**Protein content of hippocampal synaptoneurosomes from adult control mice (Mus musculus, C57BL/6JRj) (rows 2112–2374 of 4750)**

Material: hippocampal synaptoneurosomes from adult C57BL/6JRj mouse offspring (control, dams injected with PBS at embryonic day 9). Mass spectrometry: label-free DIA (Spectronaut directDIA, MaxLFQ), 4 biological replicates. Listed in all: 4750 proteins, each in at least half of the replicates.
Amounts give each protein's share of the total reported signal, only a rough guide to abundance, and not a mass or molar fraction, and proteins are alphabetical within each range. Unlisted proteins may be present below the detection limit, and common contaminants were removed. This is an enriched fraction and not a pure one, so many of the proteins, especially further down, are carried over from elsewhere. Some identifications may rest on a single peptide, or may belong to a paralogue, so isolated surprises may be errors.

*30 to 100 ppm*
Abcf1 (ATP-binding cassette sub-family F member 1) [Q6P542]; Acot11 (Acyl-coenzyme A thioesterase 11) [Q8VHQ9]; Adcy2 (Adenylate cyclase type 2) [Q80TL1]; Adh5 (Alcohol dehydrogenase class-3) [P28474]; Adss2 (Adenylosuccinate synthetase isozyme 2) [P46664]; Ak1 (Adenylate kinase isoenzyme 1) [Q9R0Y5]; Akap12 (A-kinase anchor protein 12) [Q9WTQ5]; Aldh3b1 (Aldehyde dehydrogenase family 3 member B1) [Q80VQ0]; Aldh7a1 (Alpha-aminoadipic semialdehyde dehydrogenase) [Q9DBF1]; Amer2 (APC membrane recruitment protein 2) [Q8CCJ4]; Ap3b1 (AP-3 complex subunit beta-1) [Q9Z1T1]; Arfgef1 (Brefeldin A-inhibited guanine nucleotide-exchange protein 1) [G3X9K3]; Arhgap23 (Rho GTPase-activating protein 23) [Q69ZH9]; Arhgdia (Rho GDP-dissociation inhibitor 1) [Q99PT1]; Arhgef9 (Rho guanine nucleotide exchange factor 9) [Q3UTH8]; Arpc5l (Actin-related protein 2/3 complex subunit 5-like protein) [Q9D898]; Arsb (Arylsulfatase B) [P50429]; Atp12a (Potassium-transporting ATPase alpha chain 2) [Q9Z1W8]; Atp6v1g1 (V-type proton ATPase subunit G 1) [Q9CR51]; B3gat3 (Galactosylgalactosylxylosylprotein 3-beta-glucuronosyltransferase 3) [P58158]; Bcap29 (B-cell receptor-associated protein 29) [Q61334]; Bloc1s1 (Biogenesis of lysosome-related organelles complex 1 subunit 1) [O55102]; Bpnt1 (3'(2'),5'-bisphosphate nucleotidase 1) [Q9Z0S1]; Bri3bp (BRI3-binding protein) [Q8BXV2]; C2cd4c (C2 calcium-dependent domain-containing protein 4C) [Q5HZI2]; Cacnb4 (Voltage-dependent L-type calcium channel subunit beta-4) [Q8R0S4]; Calcoco1 (Calcium-binding and coiled-coil domain-containing protein 1) [Q8CGU1]; Camkk2 (Calcium/calmodulin-dependent protein kinase kinase 2) [Q8C078]; Cbs (Cystathionine beta-synthase) [Q91WT9].
Ccdc51 (Mitochondrial potassium channel) [Q3URS9]; Ccdc90b (Coiled-coil domain-containing protein 90B, mitochondrial) [Q8C3X2]; Cd47 (Leukocyte surface antigen CD47) [Q61735]; Cdip1 (Cell death-inducing p53-target protein 1) [Q9DB75]; Celf2 (CUGBP Elav-like family member 2) [Q9Z0H4]; Cers4 (Ceramide synthase 4) [Q9D6J1]; Chga (Chromogranin-A) [P26339]; Chordc1 (Cysteine and histidine-rich domain-containing protein 1) [Q9D1P4]; Ckap5 (Cytoskeleton-associated protein 5) [A2AGT5]; Clcn2 (Chloride channel protein 2) [Q9R0A1]; Cmas (N-acylneuraminate cytidylyltransferase) [Q99KK2]; Cnnm1 (Metal transporter CNNM1) [Q0GA42]; Coa6 (Cytochrome c oxidase assembly factor 6 homolog) [Q8BGD8]; Comt (Catechol O-methyltransferase) [O88587]; Cops2 (COP9 signalosome complex subunit 2) [P61202]; Cox15 (Heme A synthase COX15) [Q8BJ03]; Crocc (Rootletin) [Q8CJ40]; Cryab (Alpha-crystallin B chain) [P23927]; Cryz (Quinone oxidoreductase) [P47199]; Csnk1e (Casein kinase I isoform epsilon) [Q9JMK2]; Cyth1 (Cytohesin-1) [Q9QX11]; Dctn4 (Dynactin subunit 4) [Q8CBY8]; Ddah2 (Putative hydrolase DDAH2) [Q99LD8]; Ddt (D-dopachrome decarboxylase) [O35215]; Ddx1 (ATP-dependent RNA helicase DDX1) [Q91VR5]; Dmd (Dystrophin) [P11531]; Dmwd (Dystrophia myotonica WD repeat-containing protein) [Q08274]; Dnaja4 (DnaJ homolog subfamily A member 4) [Q9JMC3]; Dnajc3 (DnaJ homolog subfamily C member 3) [Q91YW3].
Dnpep (Aspartyl aminopeptidase) [Q9Z2W0]; Dtna (Dystrobrevin alpha) [Q9D2N4]; Echdc1 (Ethylmalonyl-CoA decarboxylase) [Q9D9V3]; Edc4 (Enhancer of mRNA-decapping protein 4) [Q3UJB9]; Efr3a (Protein EFR3 homolog A) [Q8BG67]; Eif3b (Eukaryotic translation initiation factor 3 subunit B) [Q8JZQ9]; Eif4e (Eukaryotic translation initiation factor 4E) [P63073]; Eloc (Elongin-C) [P83940]; Emc10 (ER membrane protein complex subunit 10) [Q3TAS6]; Enah (Protein enabled homolog) [Q03173]; Entpd2 (Ectonucleoside triphosphate diphosphohydrolase 2) [O55026]; Exoc8 (Exocyst complex component 8) [Q6PGF7]; Fam120c (Constitutive coactivator of PPAR-gamma-like protein 2) [Q8C3F2]; Fhl1 (Four and a half LIM domains protein 1) [P97447]; Fmn2 (Formin-2) [Q9JL04]; G3bp2 (Ras GTPase-activating protein-binding protein 2) [P97379]; Galnt17 (Polypeptide N-acetylgalactosaminyltransferase 17) [Q7TT15]; Gars1 (Glycine--tRNA ligase) [Q9CZD3]; Gcdh (Glutaryl-CoA dehydrogenase, mitochondrial) [Q60759]; Gcn1 (Stalled ribosome sensor GCN1) [E9PVA8]; Glrx5 (Glutaredoxin-related protein 5, mitochondrial) [Q80Y14]; Gltp (Glycolipid transfer protein) [Q9JL62]; Gorasp2 (Golgi reassembly-stacking protein 2) [Q99JX3]; Gpld1 (Phosphatidylinositol-glycan-specific phospholipase D) [O70362]; Gpr37 (Prosaposin receptor GPR37) [Q9QY42]; Grcc10 (Protein C10) [O35127]; Grm8 (Metabotropic glutamate receptor 8) [P47743]; Gspt1 (Eukaryotic peptide chain release factor GTP-binding subunit ERF3A) [Q8R050]; H1-5 (Histone H1.5) [P43276].
Hdac11 (Histone deacetylase 11) [Q91WA3]; Hint3 (Adenosine 5'-monophosphoramidase HINT3) [Q9CPS6]; Hip1 (Huntingtin-interacting protein 1) [Q8VD75]; Hnrnpa1 (Heterogeneous nuclear ribonucleoprotein A1) [P49312]; Htra1 (Serine protease HTRA1) [Q9R118]; Iba57 (Iron-sulfur cluster assembly factor IBA57, mitochondrial) [Q8CAK1]; Il1rap (Interleukin-1 receptor accessory protein) [Q61730]; Ipo9 (Importin-9) [Q91YE6]; Itpa (Inosine triphosphate pyrophosphatase) [Q9D892]; Kif21a (Kinesin-like protein KIF21A) [Q9QXL2]; Kif5b (Kinesin-1 heavy chain) [Q61768]; Kifbp (KIF-binding protein) [Q6ZPU9]; Kit (Mast/stem cell growth factor receptor Kit) [P05532]; Kras (GTPase KRas) [P32883]; Ksr1 (Kinase suppressor of Ras 1) [Q61097]; Lamp1 (Lysosome-associated membrane glycoprotein 1) [P11438]; Lamp2 (Lysosome-associated membrane glycoprotein 2) [P17047]; Lamp5 (Lysosome-associated membrane glycoprotein 5) [Q9D387]; Lclat1 (Lysocardiolipin acyltransferase 1) [Q3UN02]; Lgi2 (Leucine-rich repeat LGI family member 2) [Q8K4Z0]; Llgl1 (Lethal(2) giant larvae protein homolog 1) [Q80Y17]; Lman2l (VIP36-like protein) [P59481]; Lrfn2 (Leucine-rich repeat and fibronectin type-III domain-containing protein 2) [Q80TG9]; Map3k5 (Mitogen-activated protein kinase kinase kinase 5) [O35099]; Mapk8ip3 (C-Jun-amino-terminal kinase-interacting protein 3) [Q9ESN9]; Mctp1 (Multiple C2 and transmembrane domain-containing protein 1) [E9PV86]; Mdga2 (MAM domain-containing glycosylphosphatidylinositol anchor protein 2) [P60755]; Mia3 (Transport and Golgi organization protein 1 homolog) [Q8BI84]; Mob2 (MOB kinase activator 2) [Q8VI63].
Mpp1 (55 kDa erythrocyte membrane protein) [P70290]; Mprip (Myosin phosphatase Rho-interacting protein) [P97434]; Mrpl23 (Large ribosomal subunit protein uL23m) [O35972]; Mrpl43 (Large ribosomal subunit protein mL43) [Q99N89]; Mrps26 (Small ribosomal subunit protein mS26) [Q80ZS3]; Mrps6 (Small ribosomal subunit protein bS6m) [P58064]; Mrps9 (Small ribosomal subunit protein uS9m) [Q9D7N3]; Mt-Cyb (Cytochrome b) [P00158]; Mtmr2 (Phosphatidylinositol-3,5-bisphosphate 3-phosphatase MTMR2) [Q9Z2D1]; Myo1b (Unconventional myosin-Ib) [P46735]; Nat14 (Probable N-acetyltransferase 14) [Q8BVG8]; Ncald (Neurocalcin-delta) [Q91X97]; Nceh1 (Neutral cholesterol ester hydrolase 1) [Q8BLF1]; Ncstn (Nicastrin) [P57716]; Nif3l1 (NIF3-like protein 1) [Q9EQ80]; Nmt1 (Glycylpeptide N-tetradecanoyltransferase 1) [O70310]; Nova2 (RNA-binding protein Nova-2) [A0A1W2P872]; Npc2 (NPC intracellular cholesterol transporter 2) [Q9Z0J0]; Npm1 (Nucleophosmin) [Q61937]; Nt5c (5'(3')-deoxyribonucleotidase, cytosolic type) [Q9JM14]; Ntng2 (Netrin-G2) [Q8R4F1]; Odr4 (Protein odr-4 homolog) [Q4PJX1]; Osbpl10 (Oxysterol-binding protein-related protein 10) [S4R1M9]; Osbpl8 (Oxysterol-binding protein-related protein 8) [B9EJ86]; Oxct1 (Succinyl-CoA:3-ketoacid coenzyme A transferase 1, mitochondrial) [Q9D0K2]; Pafah1b2 (Platelet-activating factor acetylhydrolase IB subunit alpha2) [Q61206]; Pak5 (Serine/threonine-protein kinase PAK 5) [Q8C015]; Parp1 (Poly [ADP-ribose] polymerase 1) [P11103]; Pcdhga4 (Protocadherin gamma-A4) [Q91XY4].
Pcp4 (Calmodulin regulator protein PCP4) [P63054]; Pdxdc1 (Pyridoxal-dependent decarboxylase domain-containing protein 1) [Q99K01]; Pex3 (Peroxisomal biogenesis factor 3) [Q9QXY9]; Pgd (6-phosphogluconate dehydrogenase, decarboxylating) [Q9DCD0]; Pik3r4 (Phosphoinositide 3-kinase regulatory subunit 4) [Q8VD65]; Pip4k2c (Phosphatidylinositol 5-phosphate 4-kinase type-2 gamma) [Q91XU3]; Pitpnc1 (Cytoplasmic phosphatidylinositol transfer protein 1) [Q8K4R4]; Pla2g7 (Platelet-activating factor acetylhydrolase) [Q60963]; Plekhb1 (Pleckstrin homology domain-containing family B member 1) [Q9QYE9]; Plgrkt (Plasminogen receptor (KT)) [Q9D3P8]; Plp2 (Proteolipid protein 2) [Q9R1Q7]; Plppr3 (Phospholipid phosphatase-related protein type 3) [Q7TPB0]; Plxnd1 (Plexin-D1) [Q3UH93]; Pmpca (Mitochondrial-processing peptidase subunit alpha) [Q9DC61]; Pon2 (Serum paraoxonase/arylesterase 2) [Q62086]; Ppid (Peptidyl-prolyl cis-trans isomerase D) [Q9CR16]; Ppp1r1b (Protein phosphatase 1 regulatory subunit 1B) [Q60829]; Ppp1r21 (Protein phosphatase 1 regulatory subunit 21) [Q3TDD9]; Prep (Prolyl endopeptidase) [Q9QUR6]; Prkar1b (cAMP-dependent protein kinase type I-beta regulatory subunit) [P12849]; Prkra (Interferon-inducible double-stranded RNA-dependent protein kinase activator A) [Q9WTX2]; Prmt1 (Protein arginine N-methyltransferase 1) [Q9JIF0]; Psma7 (Proteasome subunit alpha type-7) [Q9Z2U0]; Psmb8 (Proteasome subunit beta type-8) [P28063]; Psmc3 (26S proteasome regulatory subunit 6A) [O88685]; Psmd6 (26S proteasome non-ATPase regulatory subunit 6) [Q99JI4]; Ptgds (Prostaglandin-H2 D-isomerase) [O09114]; Ptges2 (Prostaglandin E synthase 2) [Q8BWM0]; Ptgfrn (Prostaglandin F2 receptor negative regulator) [Q9WV91].
Ptk2 (Focal adhesion kinase 1) [P34152]; Ptn (Pleiotrophin) [P63089]; Ptpn5 (Tyrosine-protein phosphatase non-receptor type 5) [P54830]; Ptprf (Receptor-type tyrosine-protein phosphatase F) [A2A8L5]; Ptprj (Receptor-type tyrosine-protein phosphatase eta) [Q64455]; Purg (Purine-rich element-binding protein gamma) [Q8R4E6]; Rab3b (Ras-related protein Rab-3B) [Q9CZT8]; Rab3gap1 (Rab3 GTPase-activating protein catalytic subunit) [Q80UJ7]; Ralb (Ras-related protein Ral-B) [Q9JIW9]; Rasa3 (Ras GTPase-activating protein 3) [Q60790]; Rasgrf1 (Ras-specific guanine nucleotide-releasing factor 1) [P27671]; Reep1 (Receptor expression-enhancing protein 1) [Q8BGH4]; Reep2 (Receptor expression-enhancing protein 2) [Q8VCD6]; Relch (RAB11-binding protein RELCH) [Q148V7]; Retreg2 (Reticulophagy regulator 2) [Q6NS82]; Rexo2 (Oligoribonuclease, mitochondrial) [Q9D8S4]; Rgs6 (Regulator of G-protein signaling 6) [Q9Z2H2]; Rhof (Rho-related GTP-binding protein RhoF) [Q8BYP3]; Rnf14 (E3 ubiquitin-protein ligase RNF14) [Q9JI90]; Rnf150 (RING finger protein 150) [Q5DTZ6]; Rp2 (Protein XRP2) [Q9EPK2]; Rpl35 (Large ribosomal subunit protein uL29) [Q6ZWV7]; Rraga (Ras-related GTP-binding protein A) [Q80X95]; Rtn4ip1 (NAD(P)H oxidoreductase RTN4IP1, mitochondrial) [Q924D0]; Rtn4rl2 (Reticulon-4 receptor-like 2) [Q7M6Z0]; Ruvbl2 (RuvB-like 2) [Q9WTM5]; Scn3a (Sodium channel protein type 3 subunit alpha) [A2ASI5]; Sec31a (Protein transport protein Sec31A) [Q3UPL0]; Sel1l (Protein sel-1 homolog 1) [Q9Z2G6].
Sema4d (Semaphorin-4D) [O09126]; Serinc5 (Serine incorporator 5) [Q8BHJ6]; Setd7 (Histone-lysine N-methyltransferase SETD7) [Q8VHL1]; Sez6l2 (Seizure 6-like protein 2) [Q4V9Z5]; Sh3gl1 (Endophilin-A2) [Q62419]; Slc22a23 (Solute carrier family 22 member 23) [Q3UHH2]; Slc2a13 (Proton myo-inositol cotransporter) [Q3UHK1]; Slc39a12 (Zinc transporter ZIP12) [Q5FWH7]; Slc39a6 (Zinc transporter ZIP6) [Q8C145]; Slc39a7 (Zinc transporter SLC39A7) [Q31125]; Slc49a4 (Solute carrier family 49 member 4) [Q8BFQ6]; Slc6a9 (Sodium- and chloride-dependent glycine transporter 1) [P28571]; Slc9a7 (Sodium/hydrogen exchanger 7) [Q8BLV3]; Slit3 (Slit homolog 3 protein) [Q9WVB4]; Smap2 (Stromal membrane-associated protein 2) [Q7TN29]; Smim8 (Small integral membrane protein 8) [Q9CQQ0]; Snx18 (Sorting nexin-18) [Q91ZR2]; Sorl1 (Sortilin-related receptor) [O88307]; Specc1 (Cytospin-B) [Q5SXY1]; Spg7 (Mitochondrial inner membrane m-AAA protease component paraplegin) [Q3ULF4]; Srpk2 (SRSF protein kinase 2) [O54781]; Srsf1 (Serine/arginine-rich splicing factor 1) [Q6PDM2]; Stim2 (Stromal interaction molecule 2) [P83093]; Stmn2 (Stathmin-2) [P55821]; Supv3l1 (ATP-dependent RNA helicase SUPV3L1, mitochondrial) [Q80YD1]; Taok2 (Serine/threonine-protein kinase TAO2) [Q6ZQ29]; Tceal5 (Transcription elongation factor A protein-like 5) [Q8CCT4]; Tekt1 (Tektin-1) [Q9DAJ2]; Tenm1 (Teneurin-1) [Q9WTS4].
Timm8b (Mitochondrial import inner membrane translocase subunit Tim8 B) [P62077]; Tmco5b (Transmembrane and coiled-coil domain-containing protein 5B) [Q80X59]; Tmed4 (Transmembrane emp24 domain-containing protein 4) [Q8R1V4]; Tmed9 (Transmembrane emp24 domain-containing protein 9) [Q99KF1]; Tmeff2 (Tomoregulin-2) [Q9QYM9]; Tmem132a (Transmembrane protein 132A) [Q922P8]; Tmem132d (Transmembrane protein 132D) [Q76HP3]; Tmem160 (Transmembrane protein 160) [Q9D938]; Tmem167a (Protein kish-A) [Q9CR64]; Tmem43 (Transmembrane protein 43) [Q9DBS1]; Tmsb10 (Thymosin beta-10) [Q6ZWY8]; Tnks1bp1 (182 kDa tankyrase-1-binding protein) [P58871]; Tpm2 (Tropomyosin beta chain) [P58774]; Trappc4 (Trafficking protein particle complex subunit 4) [Q9ES56]; Trim32 (E3 ubiquitin-protein ligase TRIM32) [Q8CH72]; Trim9 (E3 ubiquitin-protein ligase TRIM9) [Q8C7M3]; Tsfm (Elongation factor Ts, mitochondrial) [Q9CZR8]; Ttr (Transthyretin) [P07309]; Tuba8 (Tubulin alpha-8 chain) [Q9JJZ2]; Twf2 (Twinfilin-2) [Q9Z0P5]; Ube2v2 (Ubiquitin-conjugating enzyme E2 variant 2) [Q9D2M8]; Uchl3 (Ubiquitin carboxyl-terminal hydrolase isozyme L3) [Q9JKB1]; Ugt8 (2-hydroxyacylsphingosine 1-beta-galactosyltransferase) [Q64676]; Uqcc1 (Ubiquinol-cytochrome c reductase complex assembly factor 1) [Q9CWU6]; Uqcc4 (Ubiquinol-cytochrome c reductase complex assembly factor 4) [Q6RUT7]; Usp10 (Ubiquitin carboxyl-terminal hydrolase 10) [P52479]; Vac14 (Protein VAC14 homolog) [Q80WQ2]; Vps53 (Vacuolar protein sorting-associated protein 53 homolog) [Q8CCB4]; Vti1a (Vesicle transport through interaction with t-SNAREs homolog 1A) [O89116].
Wars1 (Tryptophan--tRNA ligase, cytoplasmic) [P32921]; Zdhhc5 (Palmitoyltransferase ZDHHC5) [Q8VDZ4].